# Cpxm1 – Carboxypeptidase X (M14 family), member 1 in Rattus norvegicus

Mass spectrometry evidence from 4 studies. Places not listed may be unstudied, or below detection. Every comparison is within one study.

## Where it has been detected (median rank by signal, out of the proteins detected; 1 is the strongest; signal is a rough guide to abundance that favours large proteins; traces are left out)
• biotube graft	no. 720 of 1600 (1 study)
• neurointermediate lobe of pituitary	no. 3600 of 7400 (2 studies, 3500 to 3700)

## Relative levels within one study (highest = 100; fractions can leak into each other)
• microvascular fragment spheroids 100, angiotumoroids 14

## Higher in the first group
• angiotumoroid (tumor cells plus microvascular fragments) vs tumor cell spheroid, in angiotumoroids of primary rat breast tumor cells co-cultured with adipose-derived microvascular fragments in low-attachment culture vs spheroids of primary rat breast tumor cells grown in low-attachment culture: quantified only in Angiotumoroid (n=4)

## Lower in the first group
• angiotumoroid (tumor cells plus microvascular fragments) vs microvascular fragment spheroid, in angiotumoroids of primary rat breast tumor cells co-cultured with adipose-derived microvascular fragments in low-attachment culture vs spheroids of rat adipose-derived microvascular fragments grown in low-attachment culture: 6.2-fold (n=4)